cTnC D65A human iPSC-derived cardiomyocytes at day 60 versus day 5 of differentiation (1 to 348 of 3134)

Human iPSCs carrying a homozygous D65A mutation in cardiac troponin C were differentiated toward cardiomyocytes, and whole-cell proteomes at day 60 on a flat surface were compared with those at day 5. The mutation prevents calcium binding at the regulatory site of troponin C, so the cells build sarcomeres that cannot contract. At day 5 the cultures are still dividing early cardiac progenitors.

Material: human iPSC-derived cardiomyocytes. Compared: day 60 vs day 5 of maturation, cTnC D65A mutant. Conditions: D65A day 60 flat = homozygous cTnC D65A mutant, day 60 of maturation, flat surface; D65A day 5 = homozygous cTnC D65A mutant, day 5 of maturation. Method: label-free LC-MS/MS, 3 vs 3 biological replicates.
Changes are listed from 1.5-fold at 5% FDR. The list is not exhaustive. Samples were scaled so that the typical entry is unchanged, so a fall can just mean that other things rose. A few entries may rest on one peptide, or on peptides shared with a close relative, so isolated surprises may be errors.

Of 6045 proteins tested, 1571 were higher and 1563 lower in “D65A day 60 flat” than in “D65A day 5”.

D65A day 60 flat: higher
gene	name	fold change	same direction in	q
SULT1E1	Sulfotransferase 1E1	830x	3/3	0.0001
MYBPC3	Myosin-binding protein C, cardiac-type	530x	3/3	7e-05
POSTN	Periostin	330x	3/3	2e-05
CKM	Creatine kinase M-type	330x	3/3	3e-05
ADPRHL1	Inactive ADP-ribosyltransferase ARH2	330x	3/3	5e-05
MB	Myoglobin	290x	3/3	0.0002
CKMT2	Creatine kinase S-type, mitochondrial	250x	3/3	0.001
GDF6	Growth/differentiation factor 6	220x	3/3	5e-05
OBSCN	Non-specific serine/threonine protein kinase	200x	3/3	0.0002
TIMP3	Metalloproteinase inhibitor 3	200x	3/3	8e-05
MVP	Major vault protein	190x	3/3	0.0004
FRY	Protein furry homolog	180x	3/3	0.0004
SPTB	Spectrin beta chain, erythrocytic	170x	3/3	5e-05
SEPTIN5	Septin	170x	3/3	5e-05
GUCY1B1	Guanylate cyclase soluble subunit beta-1	160x	3/3	0.0002
MFAP4	Microfibril-associated glycoprotein 4	120x	3/3	0.004
MYH3	Myosin-3	120x	3/3	0.0001
NDUFAF3	NADH dehydrogenase [ubiquinone] 1 alpha subcomplex assembly factor 3	110x	3/3	0.0007
TNNT2	Troponin T, cardiac muscle	110x	3/3	1e-05
TMOD1	Tropomodulin-1	100x	3/3	3e-05
NIBAN1	Protein Niban 1	100x	3/3	8e-05
MYH7	Myosin-7	94x	3/3	2e-05
PLEKHH3	Pleckstrin homology domain-containing family H member 3	90x	3/3	3e-05
CACNA1C	Voltage-dependent L-type calcium channel subunit alpha	88x	3/3	0.01
KCTD12	BTB/POZ domain-containing protein KCTD12	86x	3/3	0.0006
APOBEC2	C->U-editing enzyme APOBEC-2	85x	3/3	2e-05
MYL7	Myosin regulatory light chain 2, atrial isoform	84x	3/3	3e-05
POPDC1	Popeye domain-containing protein 1	83x	3/3	5e-05
PDLIM3	PDZ and LIM domain protein 3	83x	3/3	0.0003
HTRA1	Serine protease HTRA1	83x	3/3	0.0002
PRKG1	cGMP-dependent protein kinase 1	82x	3/3	0.001
SNTA1	Alpha-1-syntrophin	82x	3/3	0.0001
SMYD1	Histone-lysine N-methyltransferase SMYD1	81x	3/3	4e-05
P3H4	Endoplasmic reticulum protein SC65	80x	3/3	0.001
ITGB1BP2	Integrin beta-1-binding protein 2	78x	3/3	0.0004
GPD1L	Glycerol-3-phosphate dehydrogenase 1-like protein	77x	3/3	0.0002
SFRP1	Secreted frizzled-related protein 1	69x	3/3	4e-05
CORO6	Coronin	67x	3/3	8e-05
CSRP3	Cysteine and glycine-rich protein 3	67x	3/3	3e-05
EEF1A2	Elongation factor 1-alpha 2	65x	3/3	3e-05
ITGA11	Integrin alpha-11	63x	3/3	0.0002
TTC28	Tetratricopeptide repeat protein 28	62x	3/3	7e-05
SERPINE1	Plasminogen activator inhibitor 1	61x	3/3	0.0005
PRKAG2	5'-AMP-activated protein kinase subunit gamma-2	61x	3/3	5e-05
EPS8	Epidermal growth factor receptor kinase substrate 8	60x	3/3	0.0004
GUCY1A1	Guanylate cyclase soluble subunit alpha-1	59x	3/3	0.0001
PTPRE	Receptor-type tyrosine-protein phosphatase epsilon	59x	3/3	0.0003
FABP3	Fatty acid-binding protein, heart	57x	3/3	3e-05
PGAM2	Phosphoglycerate mutase 2	55x	3/3	4e-05
INPP4B	Inositol polyphosphate 4-phosphatase type II	55x	3/3	0.0003
TRIM27	Zinc finger protein RFP	52x	3/3	0.0001
CTNNA3	Catenin alpha-3	49x	3/3	4e-05
HCN4	Potassium/sodium hyperpolarization-activated cyclic nucleotide-gated channel 4	49x	3/3	0.002
ITPR3	Inositol 1,4,5-trisphosphate-gated calcium channel ITPR3	49x	3/3	3e-05
MLIP	Muscular LMNA-interacting protein	47x	3/3	0.0002
COL1A2	Collagen alpha-2(I) chain	47x	3/3	5e-05
RAB9B	Ras-related protein Rab-9B	46x	3/3	0.0002
COL2A1	Collagen alpha-1(II) chain	46x	3/3	0.001
CDIPT	CDP-diacylglycerol--inositol 3-phosphatidyltransferase	45x	3/3	0.002
ABLIM1	Actin-binding LIM protein 1	44x	3/3	0.0004
ME3	NADP-dependent malic enzyme, mitochondrial	43x	3/3	0.0002
TRIM63	E3 ubiquitin-protein ligase TRIM63	42x	3/3	0.001
PDE4D	Phosphodiesterase	42x	3/3	0.0005
MYL3	Myosin light chain 3	42x	3/3	4e-05
VCAM1	Vascular cell adhesion protein 1	42x	3/3	0.006
AIG1	Androgen-induced gene 1 protein	41x	3/3	0.001
ALDH1A1	Aldehyde dehydrogenase 1A1	41x	3/3	0.0006
ACOT2	Acyl-coenzyme A thioesterase 2, mitochondrial	40x	3/3	5e-05
CAND2	Cullin-associated NEDD8-dissociated protein 2	39x	3/3	0.0008
HSPB7	Heat shock 27kDa protein family, member 7 (Cardiovascular), isoform CRA_c	39x	3/3	4e-05
MTUS2	Microtubule-associated tumor suppressor candidate 2	39x	3/3	0.001
STYXL2	Serine/threonine/tyrosine-interacting-like protein 2	39x	3/3	0.003
PYROXD2	Pyridine nucleotide-disulfide oxidoreductase domain-containing protein 2	37x	3/3	0.0004
SFRP5	Secreted frizzled-related protein 5	36x	3/3	0.0004
PLD1	Phospholipase D1	35x	3/3	0.0003
RHOT1	Mitochondrial Rho GTPase	35x	3/3	0.02
WEE1	Wee1-like protein kinase	35x	3/3	0.0001
TRIM54	Tripartite motif-containing protein 54	34x	3/3	0.0002
UNC45B	Protein unc-45 homolog B	33x	3/3	3e-05
CPT1B	Carnitine O-palmitoyltransferase 1, muscle isoform	33x	3/3	0.0008
ANTXR2	Anthrax toxin receptor 2	33x	3/3	0.0005
SLC27A6	Long-chain fatty acid transport protein 6	33x	3/3	5e-05
SULF1	Extracellular sulfatase Sulf-1	32x	3/3	0.0007
PMM1	Phosphomannomutase 1	32x	3/3	5e-05
TXLNB	Beta-taxilin	32x	3/3	0.0001
OGDHL	2-oxoglutarate dehydrogenase-like, mitochondrial	31x	3/3	0.01
MYOZ2	Myozenin-2	31x	3/3	0.0009

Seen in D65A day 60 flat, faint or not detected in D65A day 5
gene	name	replicates detected
NFIB	Nuclear factor 1	3/3
LEFTY2	Left-right determination factor 2	3/3
ITM2C	Integral membrane protein 2	3/3
SNAP91	Clathrin coat assembly protein AP180	3/3
CNRIP1	CB1 cannabinoid receptor-interacting protein 1	3/3
TSC22D3	TSC22 domain family protein 3	3/3
MYO18B	Unconventional myosin-XVIIIb	3/3
PTN	Pleiotrophin	3/3
COL8A1	Collagen alpha-1(VIII) chain	3/3
PCDHB6	Protocadherin beta-6	3/3
SAMD4A	Protein Smaug homolog 1	3/3
GDE1	Glycerophosphodiester phosphodiesterase 1	3/3
MBNL1	Muscleblind-like protein 1	3/3
TEX11	Testis-expressed protein 11	3/3
PCARE	Photoreceptor cilium actin regulator	3/3
NFIA	Nuclear factor 1	3/3
UBA7	Ubiquitin-like modifier-activating enzyme 7	3/3
FGF12	Fibroblast growth factor	3/3
APOOL	MICOS complex subunit MIC27	3/3
PLXNC1	Plexin-C1	3/3
AOX1	Aldehyde oxidase	3/3
THBS1	Thrombospondin-1	3/3
GBP1	Guanylate-binding protein 1	3/3
LGI2	Leucine-rich repeat LGI family member 2	3/3
CACNB2	Calcium channel voltage-dependent subunit beta 2	3/3
GOLT1B	Vesicle transport protein GOT1B	3/3
TESC	Calcineurin B homologous protein 3	3/3
TGFBI	Transforming growth factor-beta-induced protein ig-h3	3/3
LAMA2	Laminin subunit alpha-2	3/3
SELENOW	Selenoprotein W	3/3
EFNA5	Ephrin-A5	3/3
NRBP2	Nuclear receptor-binding protein 2	3/3
MRAS	Ras-related protein M-Ras	3/3
FMOD	Fibromodulin	3/3
CAVIN3	Caveolae-associated protein 3	3/3
DGKH	Diacylglycerol kinase	3/3
DHRS3	Short-chain dehydrogenase/reductase 3	3/3
LDHD	Probable D-lactate dehydrogenase, mitochondrial	3/3
ENTPD1	Ectonucleoside triphosphate diphosphohydrolase 1	3/3
ANXA8L1	Annexin A8-like protein 1	3/3
LRRC17	Leucine-rich repeat-containing protein 17	3/3
ATXN1	Ataxin-1	3/3
BST1	ADP-ribosyl cyclase/cyclic ADP-ribose hydrolase	3/3
NKIRAS1	NF-kappa-B inhibitor-interacting Ras-like protein 1	3/3
PHKA1	Phosphorylase b kinase regulatory subunit	3/3
CPT1A	Carnitine O-palmitoyltransferase 1, liver isoform	3/3
HOMER2	Homer protein homolog 2	3/3
MT-ND2	NADH-ubiquinone oxidoreductase chain 2	3/3
ENDOD1	Endonuclease domain-containing 1 protein	3/3
CHMP3	Charged multivesicular body protein 3	3/3
ABCB8	Mitochondrial potassium channel ATP-binding subunit	3/3
MMP23B	Matrix metalloproteinase-23	3/3
DDO	D-aspartate oxidase	3/3
PLBD1	Phospholipase B-like 1	3/3
CARD19	Caspase recruitment domain-containing protein 19	3/3
ANKRD54	Ankyrin repeat domain-containing protein 54	3/3
GREM2	Gremlin-2	3/3
CPQ	Carboxypeptidase Q	3/3
MMP11	Stromelysin-3	3/3
ANKRD50	Ankyrin repeat domain-containing protein 50	3/3
PODN	Podocan	3/3
CASQ1	Calsequestrin-1	3/3
MAOB	Amine oxidase [flavin-containing] B	3/3
NPNT	Nephronectin	3/3
LRRC39	Leucine-rich repeat-containing protein 39	3/3
CRISPLD1	Cysteine-rich secretory protein LCCL domain-containing 1	3/3
TRAPPC10	Trafficking protein particle complex subunit 10	3/3
SLC2A4	Glucose transporter type 4, insulin-responsive	3/3
PLAT	Tissue-type plasminogen activator	3/3
PIGG	GPI ethanolamine phosphate transferase 2	3/3
PPP3CC	Protein-serine/threonine phosphatase	3/3
LOXL4	Lysyl oxidase homolog 4	3/3
TMEM143	Transmembrane protein 143	3/3
ADH1B	All-trans-retinol dehydrogenase	3/3
CADM4	Cell adhesion molecule 4	3/3
ACTG2	Actin, gamma-enteric smooth muscle	3/3
MASP1	Mannan-binding lectin serine protease 1	3/3
ENG	Endoglin	3/3
PLA2G15	Phospholipase A2 group XV	3/3
ADCY5	Adenylate cyclase	3/3
SPON1	Spondin-1	3/3
TANC2	Protein TANC2	3/3
HIPK4	Homeodomain-interacting protein kinase 4	3/3
PPP1R14C	Protein phosphatase 1 regulatory subunit 14C	3/3
SCUBE3	Signal peptide, CUB and EGF-like domain-containing protein 3	3/3
DNAAF9	Dynein axonemal assembly factor 9	3/3
ADCY9	Adenylate cyclase type 9	3/3

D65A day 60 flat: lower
gene name	description	fold change	same direction in	q
PTPN13	Tyrosine-protein phosphatase non-receptor type 13	200x	2/2	0.0003
COLEC12	Collectin-12	150x	2/2	0.0002
SALL4	Sal-like protein 4	140x	2/2	6e-05
CKS1B	Cyclin-dependent kinases regulatory subunit 1	140x	2/2	0.0005
ZNF592	Zinc finger protein 592	120x	2/2	0.0003
LUC7L	Putative RNA-binding protein Luc7-like 1	120x	3/3	7e-05
CA2	Carbonic anhydrase 2	76x	2/2	5e-05
TDP1	Tyrosyl-DNA phosphodiesterase 1	61x	3/3	0.0001
NOP16	Nucleolar protein 16	59x	3/3	0.0006
KNTC1	Kinetochore-associated protein 1	59x	3/3	0.0003
GSTA2	Glutathione S-transferase A2	52x	2/2	0.004
KIF5C	Kinesin-like protein	52x	3/3	0.0006
KRT19	Keratin, type I cytoskeletal 19	49x	3/3	0.0002
SS18	Protein SSXT	49x	3/3	0.002
EXOSC9	Exosome complex component RRP45	46x	3/3	0.0002
CGGBP1	CGG triplet repeat-binding protein 1	45x	3/3	0.0002
PREX1	Phosphatidylinositol 3,4,5-trisphosphate-dependent Rac exchanger 1 protein	44x	2/2	0.002
IGBP1	Immunoglobulin-binding protein 1	41x	3/3	0.002
SALL1	Sal-like protein 1	34x	3/3	0.0002
BAZ2A	Bromodomain adjacent to zinc finger domain protein 2A	33x	2/2	0.0004
UBR5	E3 ubiquitin-protein ligase UBR5	33x	3/3	0.0002
TLE1	Transducin-like enhancer protein 1	31x	2/2	0.0004
CACTIN	Splicing factor Cactin	31x	2/2	0.003
TUBB2B	Tubulin beta-2B chain	30x	3/3	0.003
MKI67	Proliferation marker protein Ki-67	30x	3/3	0.0006
WDR46	WD repeat-containing protein 46	30x	2/2	0.0008
DTWD1	tRNA-uridine aminocarboxypropyltransferase 1	30x	3/3	0.0004
GOSR1	Golgi SNAP receptor complex member 1	29x	2/2	0.001
DDX59	Probable ATP-dependent RNA helicase DDX59	29x	2/2	0.0007
MSI1	RNA-binding protein Musashi homolog 1	29x	3/3	6e-05
WBP4	WW domain-binding protein 4	28x	2/2	0.001
DDI2	Protein DDI1 homolog 2	28x	2/2	0.0003
ARID3A	AT-rich interactive domain-containing protein 3A	28x	3/3	6e-05
VIL1	Villin-1	27x	3/3	0.004
ZNF622	Cytoplasmic 60S subunit biogenesis factor ZNF622	27x	3/3	0.0004
CRABP1	Cellular retinoic acid-binding protein 1	27x	3/3	5e-05
YAP1	Transcriptional coactivator YAP1	26x	3/3	0.005
SMC4	Structural maintenance of chromosomes protein 4	25x	3/3	0.0002
EPHB2	Ephrin type-B receptor 2	25x	3/3	0.001
RBM15B	Putative RNA-binding protein 15B	25x	3/3	0.003
INTS2	Integrator complex subunit 2	25x	2/2	0.02
GEMIN7	Gem-associated protein 7	25x	2/2	0.002
SRRM2	Serine/arginine repetitive matrix protein 2	23x	3/3	0.0003
ZC3H18	Zinc finger CCCH domain-containing protein 18	23x	3/3	0.0007
GTF3C5	General transcription factor 3C polypeptide 5	23x	3/3	0.002
TTC4	Tetratricopeptide repeat protein 4	22x	3/3	0.0005
TRIM71	E3 ubiquitin-protein ligase TRIM71	21x	3/3	0.0002
LIN28A	Protein lin-28 homolog A	21x	3/3	3e-05
PHAF1	Phagosome assembly factor 1	21x	3/3	0.01
EPB41L2	Band 4.1-like protein 2	21x	3/3	6e-05
XPC	DNA repair protein complementing XP-C cells	21x	3/3	0.0003
KIF11	Kinesin-like protein KIF11	21x	3/3	0.0003
MDC1	Mediator of DNA damage checkpoint protein 1	20x	3/3	0.001
PNN	Pinin	20x	3/3	0.0005
ZMYM4	Zinc finger MYM-type protein 4	20x	3/3	0.0002
SRSF2	Serine/arginine-rich splicing factor 2	20x	3/3	0.02
LCP1	Plastin-2	20x	2/2	0.002
BRCA2	Breast cancer type 2 susceptibility protein	20x	2/2	0.008
CRIP1	Cysteine-rich protein 1	20x	2/2	0.03
RAP2B	Ras-related protein Rap-2b	20x	2/2	0.02
CEBPZ	CCAAT/enhancer-binding protein zeta	20x	2/2	0.005
DAXX	Death domain-associated protein 6	19x	3/3	0.01
ZNF217	Zinc finger protein 217	19x	2/2	0.001
ZWINT	Outer kinetochore KNL1 complex subunit ZWINT	19x	3/3	0.0006
ALPL	Alkaline phosphatase, tissue-nonspecific isozyme	19x	3/3	0.0002
EXOSC8	Exosome complex component RRP43	19x	3/3	0.003
RBM34	RNA-binding protein 34	19x	2/2	0.004
STARD7	StAR-related lipid transfer protein 7, mitochondrial	19x	3/3	0.002
ZMYM2	Zinc finger MYM-type protein 2	19x	3/3	0.0008
SKP2	S-phase kinase-associated protein 2	19x	2/2	0.0005
NHERF1	Na(+)/H(+) exchange regulatory cofactor NHE-RF1	19x	3/3	0.0009
KIF2C	Kinesin-like protein KIF2C	19x	3/3	0.001
ZWILCH	Protein zwilch homolog	18x	3/3	0.0006
MEX3C	RNA-binding E3 ubiquitin-protein ligase MEX3C	18x	2/2	0.003
AHCTF1	Protein ELYS	18x	3/3	0.0005
AFDN	Afadin	17x	3/3	0.02
SRSF9	Serine/arginine-rich splicing factor 9	17x	2/2	0.0002
EBNA1BP2	Probable rRNA-processing protein EBP2	17x	3/3	0.007
CSTF2T	Cleavage stimulation factor subunit 2 tau variant	17x	3/3	0.005
CHAF1A	Chromatin assembly factor 1 subunit A	17x	2/2	0.008
ARGLU1	Arginine and glutamate-rich protein 1	16x	3/3	0.005
TSPAN6	Tetraspanin-6	16x	3/3	0.006
KIAA1217	Sickle tail protein homolog	16x	3/3	0.0007
CDK1	Cyclin-dependent kinase 1	16x	3/3	0.0006
CRB2	Protein crumbs homolog 2	16x	2/2	0.004
MCMBP	Mini-chromosome maintenance complex-binding protein	16x	3/3	0.0001
NECTIN2	Nectin-2	15x	2/2	0.004

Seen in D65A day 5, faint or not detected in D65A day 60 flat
gene	description	replicates detected
MEN1	Menin	3/3
UBE2E1	Ubiquitin-conjugating enzyme E2 E1	3/3
DERL2	Derlin-2	3/3
ELMO1	Engulfment and cell motility protein 1	3/3
ASF1B	Histone chaperone ASF1B	3/3
DNAJC5	DnaJ homolog subfamily C member 5	3/3
LIN28B	Protein lin-28 homolog B	3/3
RNF126	RING-type E3 ubiquitin transferase	3/3
OCLN	Occludin	3/3
TLE3	Transducin-like enhancer protein 3	3/3
WDR55	WD repeat domain 55, isoform CRA_b	3/3
PRRC2C	Protein PRRC2C	3/3
BCL7C	B-cell CLL/lymphoma 7 protein family member C	3/3
PRSS8	Prostasin	3/3
SF3B5	Splicing factor 3B subunit 5	3/3
DDX19B	ATP-dependent RNA helicase DDX19B	3/3
TMEM128	Transmembrane protein 128	3/3
MARCHF7	E3 ubiquitin-protein ligase MARCHF7	3/3
RPRD1A	Regulation of nuclear pre-mRNA domain-containing protein 1A	3/3
TYRO3	Tyrosine-protein kinase receptor TYRO3	3/3
PRTG	Protogenin	3/3
GATAD2B	Transcriptional repressor p66-beta	3/3
TAF9B	Transcription initiation factor TFIID subunit 9B	3/3
MMS22L	Protein MMS22-like	3/3
ZCCHC17	Nucleolar protein of 40 kDa	3/3
CNTNAP2	Contactin-associated protein-like 2	3/3
ZNF787	Zinc finger protein 787	3/3
FKBP11	Peptidylprolyl isomerase	3/3
MED9	Mediator of RNA polymerase II transcription subunit 9	3/3
PAPOLG	Poly(A) polymerase gamma	3/3
NFYB	Nuclear transcription factor Y subunit beta	3/3
KIF22	Kinesin-like protein KIF22	3/3
ZBTB10	Zinc finger and BTB domain-containing protein 10	3/3
MED22	Mediator complex subunit 22	3/3
PCTP	Phosphatidylcholine transfer protein	3/3
C9orf78	Splicing factor C9orf78	3/3
TGIF1	Homeobox protein TGIF1	3/3
PLEKHA6	Pleckstrin homology domain-containing family A member 6	3/3
GATAD2A	Transcriptional repressor p66-alpha	3/3
BRINP1	BMP/retinoic acid-inducible neural-specific protein 1	3/3
TPPP3	Tubulin polymerization-promoting protein family member 3	3/3
POLR1H	DNA-directed RNA polymerase I subunit RPA12	3/3
CKS2	Cyclin-dependent kinases regulatory subunit 2	3/3
DNTT	DNA nucleotidylexotransferase	3/3
V9GYY5	Nucleolar protein 12	3/3
INIP	SOSS complex subunit C	3/3
ZNF90	Zinc finger protein 90	3/3
POLR3K	DNA-directed RNA polymerase III subunit RPC10	3/3
MCRIP1	Mapk-regulated corepressor-interacting protein 1	3/3
EHMT1	Histone-lysine N-methyltransferase EHMT1	3/3
TENT4B	Terminal nucleotidyltransferase 4B	3/3
UTP23	rRNA-processing protein UTP23 homolog	3/3
GREB1	Protein GREB1	3/3
KDM3A	Lysine-specific demethylase 3A	3/3
CDCA8	Borealin	3/3
CENPU	Centromere protein U	3/3
FAM32A	Protein FAM32A	3/3
SMG9	Protein SMG9	3/3
INTS6L	DEAD/H (Asp-Glu-Ala-Asp/His) box polypeptide 26B, isoform CRA_b	3/3
MTMR3	Phosphatidylinositol-3,5-bisphosphate 3-phosphatase MTMR3	3/3
THAP11	THAP domain-containing protein 11	3/3
FANCD2	Fanconi anemia group D2 protein	3/3
GREB1L	GREB1-like protein	3/3
DCAF11	DDB1- and CUL4-associated factor 11	3/3
TPD52	Tumor protein D52	3/3
SDE2	Splicing regulator SDE2	3/3
PQBP1	Polyglutamine-binding protein 1	3/3
ZZZ3	ZZ-type zinc finger-containing protein 3	3/3
GYPC	Glycophorin-C	3/3
YRDC	Threonylcarbamoyl-AMP synthase	3/3
PIR	Pirin	3/3
MFSD9	Major facilitator superfamily domain-containing protein 9	3/3
NSMCE3	Non-structural maintenance of chromosomes element 3 homolog	3/3
C1orf122	Uncharacterized protein C1orf122	3/3
RAI1	Retinoic acid-induced protein 1	3/3
PUS7L	Pseudouridylate synthase PUS7L	3/3
CEP135	Centrosomal protein of 135 kDa	3/3
RMI2	RecQ-mediated genome instability protein 2	3/3
GOLM1	Golgi membrane protein 1	3/3
ZNF280C	Zinc finger protein 280C	3/3
PYCR3	Pyrroline-5-carboxylate reductase 3	3/3
TLK2	Serine/threonine-protein kinase tousled-like 2	3/3
NCAPH2	Condensin-2 complex subunit H2	3/3
BRWD3	Bromodomain and WD repeat-containing protein 3	3/3
POLE2	DNA polymerase epsilon subunit 2	3/3
CCDC137	Coiled-coil domain-containing protein 137	3/3
KIFC1	Kinesin-like protein KIFC1	3/3

Cardiac sarcomeric proteins (MYBPC3, MYH7, TNNT2, OBSCN), creatine kinases CKM and CKMT2, myoglobin and the L-type calcium channel CACNA1C are much higher at day 60, showing that cardiomyocyte differentiation proceeds despite the lack of contraction. Proliferation and early-lineage proteins such as MKI67, SALL4, SALL1 and LIN28B are lower or not detected at day 60. Extracellular-matrix proteins like periostin, MFAP4 and COL8A1 also rise, which may indicate fibroblast-like cells in the older cultures.